## Plasmodium falciparum PF3D7_1317900 (Nucleolar complex protein 4, putative)

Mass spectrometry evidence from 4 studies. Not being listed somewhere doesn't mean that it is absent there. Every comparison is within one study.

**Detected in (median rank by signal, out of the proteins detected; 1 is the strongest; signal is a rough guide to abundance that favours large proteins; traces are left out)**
• cultured cells (Plasmodium falciparum with Homo sapiens); rank 950 of 2500 (1 study)
• cultured cells; rank 1200 of 3500 (1 study)
• asexual blood stage (Plasmodium falciparum with Homo sapiens); rank 2200 of 5900 (1 study)
• gametocytes; rank 2100 of 4300 (1 study)